Title: Mesocricetus auratus Cpt2 (Carnitine O-palmitoyltransferase 2 mitochondrial)

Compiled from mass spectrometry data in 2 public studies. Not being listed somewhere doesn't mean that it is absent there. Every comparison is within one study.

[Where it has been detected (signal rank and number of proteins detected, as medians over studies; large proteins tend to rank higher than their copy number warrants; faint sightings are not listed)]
• BHK-21 cells [rank 990 of 7000 (1 study)]
• inferior colliculus [rank 1200 of 5000 (1 study)]

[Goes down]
• 4 °C cold exposure vs 37 °C [hamster BHK-21 fibroblast cells]: 1.3x (n=4)